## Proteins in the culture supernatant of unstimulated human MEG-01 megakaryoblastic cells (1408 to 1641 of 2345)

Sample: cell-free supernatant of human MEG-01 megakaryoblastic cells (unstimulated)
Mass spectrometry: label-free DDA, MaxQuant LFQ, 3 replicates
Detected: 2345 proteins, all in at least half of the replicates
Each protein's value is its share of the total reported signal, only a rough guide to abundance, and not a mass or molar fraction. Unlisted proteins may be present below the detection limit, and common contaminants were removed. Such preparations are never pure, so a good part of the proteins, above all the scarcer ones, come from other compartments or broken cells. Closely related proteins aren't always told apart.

Histone deacetylase complex subunit SAP18 (SAP18) [O00422]: 53 ppm, annotated in: nucleus and cytoplasm; Sorting nexin-6 (SNX6) [Q9UNH7]: 53 ppm, annotated in: early endosome and early endosome membrane; Remodeling and spacing factor 1 (RSF1) [Q96T23]: 53 ppm, annotated in: nucleus; DnaJ homolog subfamily C member 2 (DNAJC2) [Q99543]: 53 ppm, annotated in: nucleus and cytoplasm; Leukocyte surface antigen CD47 (CD47) [Q08722]: 53 ppm, annotated in: cell membrane; Sorting nexin-1 (SNX1) [Q13596]: 53 ppm, annotated in: endosome membrane and Golgi; Engulfment and cell motility protein 1 (ELMO1) [Q92556]: 53 ppm, annotated in: cytoplasm and cell membrane; CD2-associated protein (CD2AP) [Q9Y5K6]: 53 ppm, annotated in: cytoplasm and cytoskeleton; Splicing factor 45 (RBM17) [Q96I25]: 52 ppm, annotated in: nucleus; Guanine nucleotide-binding protein G(s) subunit alpha isoforms short (GNAS) [P63092]: 52 ppm, annotated in: cell membrane; Calponin-2 (CNN2) [Q99439]: 52 ppm.
Choline-phosphate cytidylyltransferase A (PCYT1A) [P49585]: 52 ppm, annotated in: cytoplasm and cytosol; Calcium homeostasis endoplasmic reticulum protein (CHERP) [Q8IWX8]: 52 ppm, annotated in: cytoplasm and perinuclear region; Structural maintenance of chromosomes protein 2 (SMC2) [O95347]: 52 ppm, annotated in: nucleus and cytoplasm; DnaJ homolog subfamily C member 7 (DNAJC7) [Q99615]: 52 ppm, annotated in: cytoplasm and nucleus; Tubulin-specific chaperone D (TBCD) [Q9BTW9]: 52 ppm, annotated in: cell junction and tight junction; Non-selective voltage-gated ion channel VDAC2 (VDAC2) [P45880]: 52 ppm, annotated in: mitochondrion and membrane; BRCA2 and CDKN1A-interacting protein (BCCIP) [Q9P287]: 51 ppm, annotated in: nucleus and cytoplasm; Protein SON (SON) [P18583]: 51 ppm, annotated in: nucleus; Methylthioribulose-1-phosphate dehydratase (APIP) [Q96GX9]: 51 ppm, annotated in: cytoplasm; Telomeric repeat-binding factor 2-interacting protein 1 (TERF2IP) [Q9NYB0]: 51 ppm, annotated in: nucleus and cytoplasm; DNA-directed RNA polymerases I, II, and III subunit RPABC1 (POLR2E) [P19388]: 51 ppm, annotated in: nucleus and nucleolus.
Large neutral amino acids transporter small subunit 1 (SLC7A5) [Q01650]: 51 ppm, annotated in: apical cell membrane and cell membrane; Cleavage stimulation factor subunit 2 (CSTF2) [P33240]: 51 ppm, annotated in: nucleus; Nuclear cap-binding protein subunit 1 (NCBP1) [Q09161]: 51 ppm, annotated in: nucleus and cytoplasm; Glycerol-3-phosphate dehydrogenase 1-like protein (GPD1L) [Q8N335]: 50 ppm, annotated in: cytoplasm; Ras-related protein Rab-5C (RAB5C) [P51148]: 50 ppm, annotated in: cell membrane and early endosome membrane; Heme-binding protein 2 (HEBP2) [Q9Y5Z4]: 50 ppm, annotated in: cytoplasm and mitochondrion; Branched-chain-amino-acid aminotransferase, mitochondrial (BCAT2) [O15382]: 50 ppm, annotated in: mitochondrion; DNA-directed RNA polymerase I subunit RPA34 (POLR1G) [O15446]: 50 ppm, annotated in: nucleus and nucleolus; Ubiquitin-conjugating enzyme E2 Z (UBE2Z) [Q9H832]: 50 ppm, annotated in: cytoplasm and nucleus; Apolipoprotein B receptor (APOBR) [Q0VD83]: 50 ppm, annotated in: cell membrane; U6 snRNA-associated Sm-like protein LSm6 (LSM6) [P62312]: 50 ppm, annotated in: cytoplasm and nucleus.
Large ribosomal subunit protein bL12m (MRPL12) [P52815]: 49 ppm, annotated in: mitochondrion; Dihydrolipoyllysine-residue succinyltransferase component of 2-oxoglutarate dehydrogenase complex, mitochondrial (DLST) [P36957]: 49 ppm, annotated in: mitochondrion and nucleus; Polypeptide N-acetylgalactosaminyltransferase 2 (GALNT2) [Q10471]: 49 ppm, annotated in: Golgi and secreted; ERO1-like protein alpha (ERO1A) [Q96HE7]: 49 ppm, annotated in: endoplasmic reticulum and Golgi; m7GpppX diphosphatase (DCPS) [Q96C86]: 49 ppm, annotated in: cytoplasm and nucleus; 5'-nucleotidase domain-containing protein 1 (NT5DC1) [Q5TFE4]: 49 ppm; Exosome complex component 10 (EXOSC10) [Q01780]: 49 ppm, annotated in: cytoplasm and nucleus; Scaffold protein ILK (ILK) [Q13418]: 49 ppm, annotated in: cell junction and focal adhesion; Structural maintenance of chromosomes protein 3 (SMC3) [Q9UQE7]: 49 ppm, annotated in: nucleus and chromosome; CCR4-NOT transcription complex subunit 1 (CNOT1) [A5YKK6]: 48 ppm, annotated in: cytoplasm and p-body; Proteasome assembly chaperone 2 (PSMG2) [Q969U7]: 48 ppm, annotated in: nucleus.
Oxygen-dependent coproporphyrinogen-III oxidase, mitochondrial (CPOX) [P36551]: 48 ppm, annotated in: mitochondrion; Very long-chain specific acyl-CoA dehydrogenase, mitochondrial (ACADVL) [P49748]: 48 ppm, annotated in: mitochondrion; L-xylulose reductase (DCXR) [Q7Z4W1]: 48 ppm, annotated in: membrane; Glutathione S-transferase P (GSTP1) [P09211]: 48 ppm, annotated in: cytoplasm and mitochondrion; Ester hydrolase C11orf54 (C11orf54) [Q9H0W9]: 48 ppm, annotated in: nucleus and cytoplasm; Glia-derived nexin (SERPINE2) [P07093]: 48 ppm, annotated in: secreted and extracellular space; Serine/threonine-protein phosphatase 6 catalytic subunit (PPP6C) [O00743]: 48 ppm, annotated in: mitochondrion and cytoplasm; Glucosamine 6-phosphate N-acetyltransferase (GNPNAT1) [Q96EK6]: 48 ppm, annotated in: Golgi and endosome membrane; Proteasome inhibitor PI31 subunit (PSMF1) [Q92530]: 48 ppm, annotated in: cytoplasm and endoplasmic reticulum; Macrophage colony-stimulating factor 1 (CSF1) [P09603]: 48 ppm, annotated in: cell membrane and secreted; Reticulon-3 (RTN3) [O95197]: 48 ppm, annotated in: endoplasmic reticulum and Golgi.
Annexin A3 (ANXA3) [P12429]: 48 ppm; E3 ubiquitin-protein ligase ARIH1 (ARIH1) [Q9Y4X5]: 48 ppm, annotated in: cytoplasm and nucleus; 5-hydroxymethyl-dUMP N-hydrolase (DNPH1) [O43598]: 48 ppm, annotated in: cytoplasm and nucleus; Geranylgeranyl pyrophosphate synthase (GGPS1) [O95749]: 48 ppm, annotated in: cytoplasm and perinuclear region; Far upstream element-binding protein 3 (FUBP3) [Q96I24]: 47 ppm, annotated in: nucleus; Proteasome adapter and scaffold protein ECM29 (ECPAS) [Q5VYK3]: 47 ppm, annotated in: endoplasmic reticulum and endosome; Metastasis-associated protein MTA1 (MTA1) [Q13330]: 47 ppm, annotated in: nucleus and cytoplasm; Coiled-coil domain-containing protein 9 (CCDC9) [Q9Y3X0]: 47 ppm; Sec1 family domain-containing protein 1 (SCFD1) [Q8WVM8]: 47 ppm, annotated in: cytoplasm and endoplasmic reticulum; V-type proton ATPase subunit C 1 (ATP6V1C1) [P21283]: 47 ppm, annotated in: cytoplasmic vesicle and secretory vesicle; Serine/threonine-protein kinase N1 (PKN1) [Q16512]: 47 ppm, annotated in: cytoplasm and nucleus.
Gamma-enolase (ENO2) [P09104]: 47 ppm, annotated in: cytoplasm and cell membrane; Cleavage stimulation factor subunit 1 (CSTF1) [Q05048]: 47 ppm, annotated in: nucleus; Palmitoyl-protein thioesterase 1 (PPT1) [P50897]: 47 ppm, annotated in: lysosome and secreted; Cullin-5 (CUL5) [Q93034]: 47 ppm, annotated in: nucleus; Deoxyribonuclease TATDN1 (TATDN1) [Q6P1N9]: 46 ppm, annotated in: nucleus; Caspase-8 (CASP8) [Q14790]: 46 ppm, annotated in: cytoplasm and nucleus; Isochorismatase domain-containing protein 1 (ISOC1) [Q96CN7]: 46 ppm; Bystin (BYSL) [Q13895]: 46 ppm, annotated in: cytoplasm and nucleus; Protein FAM3C (FAM3C) [Q92520]: 46 ppm, annotated in: secreted and cytoplasmic vesicle; Arginine and glutamate-rich protein 1 (ARGLU1) [Q9NWB6]: 46 ppm, annotated in: nucleus and chromosome; H/ACA ribonucleoprotein complex subunit 1 (GAR1) [Q9NY12]: 46 ppm, annotated in: nucleus and nucleolus.
Protein scribble homolog (SCRIB) [Q14160]: 45 ppm, annotated in: cell membrane and cell junction; Microtubule-associated protein 1S (MAP1S) [Q66K74]: 45 ppm, annotated in: nucleus and cytoplasm; Small acidic protein (SMAP) [O00193]: 45 ppm; Ubiquitin domain-containing protein UBFD1 (UBFD1) [O14562]: 45 ppm; WD repeat and HMG-box DNA-binding protein 1 (WDHD1) [O75717]: 45 ppm, annotated in: nucleus and nucleoplasm; U5 small nuclear ribonucleoprotein 40 kDa protein (SNRNP40) [Q96DI7]: 45 ppm, annotated in: nucleus; Nuclear pore complex protein Nup153 (NUP153) [P49790]: 45 ppm, annotated in: nucleus and nuclear pore complex; Tetratricopeptide repeat protein 4 (TTC4) [O95801]: 44 ppm, annotated in: nucleus and nucleoplasm; Collagen alpha-1(II) chain (COL2A1) [P02459]: 44 ppm, annotated in: secreted and extracellular space; Importin subunit alpha-4 (KPNA3) [O00505]: 44 ppm, annotated in: cytoplasm and nucleus; Vigilin (HDLBP) [Q00341]: 44 ppm, annotated in: cytoplasm and nucleus.
Ribonucleoprotein PTB-binding 1 (RAVER1) [Q8IY67]: 44 ppm, annotated in: nucleus and cytoplasm; Ras-related protein Rab-35 (RAB35) [Q15286]: 44 ppm, annotated in: cell membrane and membrane; Complement decay-accelerating factor (CD55) [P08174]: 44 ppm, annotated in: cell membrane and secreted; Adenylate kinase isoenzyme 6 (AK6) [Q9Y3D8]: 44 ppm, annotated in: cytoplasm and nucleus; Nucleolysin TIAR (TIAL1) [Q01085]: 44 ppm, annotated in: nucleus and cytoplasm; Bifunctional 3'-phosphoadenosine 5'-phosphosulfate synthase 1 (PAPSS1) [O43252]: 44 ppm; Regulation of nuclear pre-mRNA domain-containing protein 1B (RPRD1B) [Q9NQG5]: 44 ppm, annotated in: nucleus; Platelet endothelial cell adhesion molecule (PECAM1) [P16284]: 44 ppm, annotated in: cell membrane and membrane raft; MICOS complex subunit MIC60 (IMMT) [Q16891]: 44 ppm, annotated in: mitochondrion; Haloacid dehalogenase-like hydrolase domain-containing protein 2 (HDHD2) [Q3ZCH9]: 44 ppm; 2',5'-phosphodiesterase 12 (PDE12) [Q6L8Q7]: 44 ppm, annotated in: mitochondrion.
DCN1-like protein 1 (DCUN1D1) [Q96GG9]: 44 ppm, annotated in: nucleus and cytoplasm; Probable cytosolic iron-sulfur protein assembly protein CIAO1 (CIAO1) [O76071]: 43 ppm, annotated in: cytoplasm; Equilibrative nucleobase transporter 1 (SLC43A3) [Q8NBI5]: 43 ppm, annotated in: basolateral cell membrane; N-acetylgalactosamine kinase (GALK2) [Q01415]: 43 ppm; Proteasomal ubiquitin receptor ADRM1 (ADRM1) [Q16186]: 43 ppm, annotated in: cytoplasm and nucleus; Focal adhesion kinase 1 (PTK2) [Q05397]: 43 ppm, annotated in: cell junction and focal adhesion; Serine/arginine repetitive matrix protein 1 (SRRM1) [Q8IYB3]: 43 ppm, annotated in: nucleus; GTP-binding protein 4 (GTPBP4) [Q9BZE4]: 43 ppm, annotated in: nucleus and nucleolus; GTP-binding protein Rheb (RHEB) [Q15382]: 43 ppm, annotated in: endomembrane system and lysosome; Synaptogyrin-2 (SYNGR2) [O43760]: 43 ppm, annotated in: cytoplasmic vesicle membrane and cytoplasmic vesicle; Acetyl-CoA carboxylase 1 (ACACA) [Q13085]: 43 ppm, annotated in: cytoplasm and cytosol.
Glycogen debranching enzyme (AGL) [P35573]: 43 ppm, annotated in: cytoplasm; Hydroxyacylglutathione hydrolase, mitochondrial (HAGH) [Q16775]: 43 ppm, annotated in: mitochondrion and cytoplasm; Guanylate-binding protein 1 (GBP1) [P32455]: 43 ppm, annotated in: cytoplasmic vesicle membrane and Golgi; Microfibrillar-associated protein 1 (MFAP1) [P55081]: 43 ppm, annotated in: nucleus; Cleavage and polyadenylation specificity factor subunit 2 (CPSF2) [Q9P2I0]: 43 ppm, annotated in: nucleus; Peroxisomal multifunctional enzyme type 2 (HSD17B4) [P51659]: 43 ppm, annotated in: peroxisome; Armadillo repeat-containing protein 6 (ARMC6) [Q6NXE6]: 43 ppm; Cadherin-11 (CDH11) [P55287]: 43 ppm, annotated in: cell membrane; Profilin-2 (PFN2) [Q09430]: 42 ppm, annotated in: cytoplasm and cytoskeleton; Peptidylprolyl isomerase domain and WD repeat-containing protein 1 (PPWD1) [Q96BP3]: 42 ppm, annotated in: nucleus; Endoplasmic reticulum resident protein 29 (ERP29) [P30040]: 42 ppm, annotated in: endoplasmic reticulum and melanosome.
Guanosine-3',5'-bis(diphosphate) 3'-pyrophosphohydrolase MESH1 (HDDC3) [Q8N4P3]: 42 ppm; DCN1-like protein 5 (DCUN1D5) [Q9BTE7]: 42 ppm, annotated in: nucleus and cytoplasm; Serine/threonine-protein phosphatase 6 regulatory subunit 1 (PPP6R1) [Q9UPN7]: 42 ppm, annotated in: cytoplasm; Serine/threonine-protein kinase PRP4 homolog (PRP4K) [Q13523]: 42 ppm, annotated in: nucleus and chromosome; Alpha-mannosidase 2 (MAN2A1) [Q16706]: 42 ppm, annotated in: Golgi; Glutathione peroxidase 1 (GPX1) [P07203]: 42 ppm, annotated in: cytoplasm and mitochondrion; Deoxyhypusine synthase (DHPS) [P49366]: 42 ppm; Serine/threonine-protein phosphatase 2A 56 kDa regulatory subunit delta isoform (PPP2R5D) [Q14738]: 42 ppm, annotated in: cytoplasm and nucleus; Ras GTPase-activating protein 3 (RASA3) [Q14644]: 42 ppm, annotated in: cell membrane; TATA box-binding protein-like 1 (TBPL1) [P62380]: 42 ppm, annotated in: cytoplasm and nucleus; Ribonucleoside-diphosphate reductase subunit M2 (RRM2) [P31350]: 42 ppm, annotated in: cytoplasm and nucleus.
Signal transducer and activator of transcription 5B (STAT5B) [P51692]: 42 ppm, annotated in: cytoplasm and nucleus; Serine/threonine-protein phosphatase PP1-gamma catalytic subunit (PPP1CC) [P36873]: 42 ppm, annotated in: cytoplasm and nucleus; Mitochondrial-processing peptidase subunit beta (PMPCB) [O75439]: 42 ppm, annotated in: mitochondrion; Mesoderm induction early response protein 1 (MIER1) [Q8N108]: 42 ppm, annotated in: nucleus and cytoplasm; Casein kinase I isoform alpha (CSNK1A1) [P48729]: 41 ppm, annotated in: cytoplasm and cytoskeleton; Phostensin (PPP1R18) [Q6NYC8]: 41 ppm, annotated in: cytoplasm and cytoskeleton; Nuclear inhibitor of protein phosphatase 1 (PPP1R8) [Q12972]: 41 ppm, annotated in: nucleus and cytoplasm; Exosome complex component RRP42 (EXOSC7) [Q15024]: 41 ppm, annotated in: nucleus and nucleolus; Abl interactor 1 (ABI1) [Q8IZP0]: 41 ppm, annotated in: cytoplasm and nucleus; Exosome complex component RRP4 (EXOSC2) [Q13868]: 41 ppm, annotated in: cytoplasm and nucleus; Plakophilin-1 (PKP1) [Q13835]: 41 ppm, annotated in: cell junction and desmosome.
Receptor expression-enhancing protein 5 (REEP5) [Q00765]: 41 ppm, annotated in: endoplasmic reticulum and sarcoplasmic reticulum membrane; Cadherin-13 (CDH13) [Q3B7N0]: 41 ppm, annotated in: cell membrane and cytoplasm; Ethylmalonyl-CoA decarboxylase (ECHDC1) [Q9NTX5]: 41 ppm, annotated in: cytoplasm and cytosol; Ceruloplasmin (CP) [P00450]: 41 ppm, annotated in: secreted; Beta-arrestin-1 (ARRB1) [P49407]: 41 ppm, annotated in: cytoplasm and nucleus; RNA 3'-terminal phosphate cyclase (RTCA) [O00442]: 40 ppm, annotated in: nucleus and nucleoplasm; Pyrroline-5-carboxylate reductase 3 (PYCR3) [Q53H96]: 40 ppm, annotated in: cytoplasm; Insulin-like growth factor-binding protein 2 (IGFBP2) [P18065]: 40 ppm, annotated in: secreted; Transcription and mRNA export factor ENY2 (ENY2) [Q9NPA8]: 40 ppm, annotated in: nucleus and nucleoplasm; Isocitrate dehydrogenase [NAD] subunit alpha, mitochondrial (IDH3A) [P50213]: 40 ppm, annotated in: mitochondrion; Coronin-7 (CORO7) [P57737]: 40 ppm, annotated in: Golgi and cytoplasmic vesicle.
tRNA-dihydrouridine(47) synthase [NAD(P)(+)]-like (DUS3L) [Q96G46]: 40 ppm; Paired amphipathic helix protein Sin3a (SIN3A) [Q96ST3]: 40 ppm, annotated in: nucleus and nucleolus; Rho-associated protein kinase 1 (ROCK1) [Q13464]: 40 ppm, annotated in: cytoplasm and cytoskeleton; Calcineurin subunit B type 1 (PPP3R1) [P63099]: 40 ppm, annotated in: cytoplasm and cytosol; Ketosamine-3-kinase (FN3KRP) [Q9HA64]: 39 ppm; Tubulin-specific chaperone E (TBCE) [Q15813]: 39 ppm, annotated in: cytoplasm and cytoskeleton; PC4 and SFRS1-interacting protein (PSIP1) [O75475]: 39 ppm, annotated in: nucleus; SWI/SNF-related matrix-associated actin-dependent regulator of chromatin subfamily D member 2 (SMARCD2) [Q92925]: 39 ppm, annotated in: nucleus; YTH domain-containing family protein 3 (YTHDF3) [Q7Z739]: 39 ppm, annotated in: cytoplasm and cytosol; Argininosuccinate synthase (ASS1) [P00966]: 39 ppm, annotated in: cytoplasm and cytosol; Glycogen [starch] synthase, muscle (GYS1) [P13807]: 39 ppm.
tRNA (guanine-N(7)-)-methyltransferase non-catalytic subunit WDR4 (WDR4) [P57081]: 39 ppm, annotated in: nucleus and chromosome; CDKN2A-interacting protein (CDKN2AIP) [Q9NXV6]: 39 ppm, annotated in: nucleus and nucleoplasm; U4/U6 small nuclear ribonucleoprotein Prp31 (PRPF31) [Q8WWY3]: 39 ppm, annotated in: nucleus and cajal body; Craniofacial development protein 1 (CFDP1) [Q9UEE9]: 39 ppm, annotated in: chromosome and centromere; Cleavage and polyadenylation specificity factor subunit 7 (CPSF7) [Q8N684]: 39 ppm, annotated in: nucleus and cytoplasm; ATP-dependent RNA helicase DDX3Y (DDX3Y) [O15523]: 39 ppm, annotated in: cytoplasm and nucleus; Cytochrome c oxidase subunit 5B, mitochondrial (COX5B) [P10606]: 39 ppm, annotated in: mitochondrion; Transducin beta-like protein 3 (TBL3) [Q12788]: 39 ppm, annotated in: nucleus and nucleolus; Protein HEXIM1 (HEXIM1) [O94992]: 39 ppm, annotated in: nucleus and cytoplasm; DNA ligase 1 (LIG1) [P18858]: 38 ppm, annotated in: nucleus; Phosphoacetylglucosamine mutase (PGM3) [O95394]: 38 ppm.
Deoxycytidine kinase (DCK) [P27707]: 38 ppm, annotated in: nucleus; ADP-ribosylation factor GTPase-activating protein 2 (ARFGAP2) [Q8N6H7]: 38 ppm, annotated in: cytoplasm and Golgi; PCI domain-containing protein 2 (PCID2) [Q5JVF3]: 38 ppm, annotated in: cytoplasm and nucleus; Monocarboxylate transporter 1 (SLC16A1) [P53985]: 38 ppm, annotated in: cell membrane and basolateral cell membrane; DNA topoisomerase 2-beta (TOP2B) [Q02880]: 38 ppm, annotated in: nucleus and nucleolus; Interferon regulatory factor 2-binding protein 1 (IRF2BP1) [Q8IU81]: 38 ppm, annotated in: nucleus; Pachytene checkpoint protein 2 homolog (TRIP13) [Q15645]: 38 ppm; Protein LSM14 homolog A (LSM14A) [Q8ND56]: 38 ppm, annotated in: cytoplasm and p-body; Zinc finger CCCH domain-containing protein 14 (ZC3H14) [Q6PJT7]: 38 ppm, annotated in: nucleus and cytoplasm; Translation initiation factor eIF2B subunit gamma (EIF2B3) [Q9NR50]: 38 ppm, annotated in: cytoplasm and cytosol; Thioredoxin-like protein 4A (TXNL4A) [P83876]: 38 ppm, annotated in: nucleus.
Succinate--CoA ligase [GDP-forming] subunit beta, mitochondrial (SUCLG2) [Q96I99]: 38 ppm, annotated in: mitochondrion; General transcription factor IIF subunit 2 (GTF2F2) [P13984]: 38 ppm, annotated in: nucleus; Hepatoma-derived growth factor-related protein 2 (HDGFL2) [Q7Z4V5]: 38 ppm, annotated in: nucleus and cytoplasm; Lysine-specific histone demethylase 1A (KDM1A) [O60341]: 38 ppm, annotated in: nucleus and chromosome; Lysosomal alpha-mannosidase (MAN2B1) [O00754]: 38 ppm, annotated in: lysosome; Glutamate dehydrogenase 1, mitochondrial (GLUD1/GLUD2) [P00367]: 38 ppm, annotated in: mitochondrion and endoplasmic reticulum; Enolase-phosphatase E1 (ENOPH1) [Q9UHY7]: 38 ppm, annotated in: cytoplasm and nucleus; DDB1- and CUL4-associated factor 7 (DCAF7) [P61962]: 37 ppm, annotated in: cytoplasm and nucleus; Secernin-1 (SCRN1) [Q12765]: 37 ppm, annotated in: cytoplasm; DNA repair protein XRCC1 (XRCC1) [P18887]: 37 ppm, annotated in: nucleus and chromosome; 17S U2 SnRNP complex component HTATSF1 (HTATSF1) [O43719]: 37 ppm, annotated in: nucleus and chromosome.
Junctional adhesion molecule A (F11R) [Q9Y624]: 37 ppm, annotated in: cell junction and tight junction; Protein phosphatase methylesterase 1 (PPME1) [Q9Y570]: 37 ppm; U4/U6 small nuclear ribonucleoprotein Prp3 (PRPF3) [O43395]: 37 ppm, annotated in: nucleus; Protein FAM50A (FAM50A) [Q14320]: 37 ppm, annotated in: nucleus; WD repeat-containing protein 36 (WDR36) [Q8NI36]: 37 ppm, annotated in: nucleus and nucleolus; Pre-mRNA-splicing regulator WTAP (WTAP) [Q15007]: 37 ppm, annotated in: nucleus and nucleoplasm; Spectrin beta chain, non-erythrocytic 1 (SPTBN1) [Q01082]: 36 ppm, annotated in: cytoplasm and cytoskeleton; Protein NipSnap homolog 3A (NIPSNAP3A) [Q9UFN0]: 36 ppm, annotated in: cytoplasm and cytosol; N-acylglucosamine 2-epimerase (RENBP) [P51606]: 36 ppm; Gamma-interferon-inducible protein 16 (IFI16) [Q16666]: 36 ppm, annotated in: nucleus and cytoplasm; Dolichyl-diphosphooligosaccharide--protein glycosyltransferase subunit 2 (RPN2) [P04844]: 36 ppm, annotated in: endoplasmic reticulum.
Damage-control phosphatase ARMT1 (ARMT1) [Q9H993]: 36 ppm; Nitric oxide synthase-interacting protein (NOSIP) [Q9Y314]: 36 ppm, annotated in: cytoplasm and nucleus; AP-2 complex subunit sigma (AP2S1) [P53680]: 36 ppm, annotated in: cell membrane and membrane; Caveolae-associated protein 1 (CAVIN1) [Q6NZI2]: 36 ppm, annotated in: membrane and caveola; CB1 cannabinoid receptor-interacting protein 1 (CNRIP1) [Q96F85]: 36 ppm; Partner of Y14 and mago (PYM1) [Q9BRP8]: 36 ppm, annotated in: cytoplasm and nucleus; Probable rRNA-processing protein EBP2 (EBNA1BP2) [Q99848]: 35 ppm, annotated in: nucleus and nucleolus; Nucleolar protein 16 (NOP16) [Q9Y3C1]: 35 ppm, annotated in: nucleus and nucleolus; YLP motif-containing protein 1 (YLPM1) [P49750]: 35 ppm, annotated in: nucleus; Protein KRI1 homolog (KRI1) [Q8N9T8]: 35 ppm; Phosphoenolpyruvate carboxykinase [GTP], mitochondrial (PCK2) [Q16822]: 35 ppm, annotated in: mitochondrion.
Serine/threonine-protein kinase TAO1 (TAOK1) [Q7L7X3]: 35 ppm, annotated in: cytoplasm; Heat shock 70 kDa protein 4L (HSPA4L) [O95757]: 35 ppm, annotated in: cytoplasm and nucleus; Lymphokine-activated killer T-cell-originated protein kinase (PBK) [Q96KB5]: 35 ppm; Succinyl-CoA:3-ketoacid coenzyme A transferase 1, mitochondrial (OXCT1) [P55809]: 35 ppm, annotated in: mitochondrion; Vacuolar protein-sorting-associated protein 25 (VPS25) [Q9BRG1]: 35 ppm, annotated in: cytoplasm and endosome membrane; WD repeat-containing protein 44 (WDR44) [Q5JSH3]: 35 ppm, annotated in: cytoplasm and cytosol; Selenide, water dikinase 2 (SEPHS2) [Q99611]: 35 ppm; Peptidyl-prolyl cis-trans isomerase F, mitochondrial (PPIF) [P30405]: 35 ppm, annotated in: mitochondrion; E3 ubiquitin-protein ligase ARIH2 (ARIH2) [O95376]: 35 ppm, annotated in: nucleus and cytoplasm; Importin-11 (IPO11) [Q9UI26]: 35 ppm, annotated in: cytoplasm and nucleus; Aflatoxin B1 aldehyde reductase member 2 (AKR7A2) [O43488]: 35 ppm, annotated in: mitochondrion and Golgi.
Serine/threonine-protein kinase TAO3 (TAOK3) [Q9H2K8]: 35 ppm, annotated in: cytoplasm and cell membrane; Superkiller complex protein 8 (SKIC8) [Q9GZS3]: 34 ppm, annotated in: nucleus and cytoplasm; Dystroglycan 1 (DAG1) [Q14118]: 34 ppm, annotated in: secreted and extracellular space.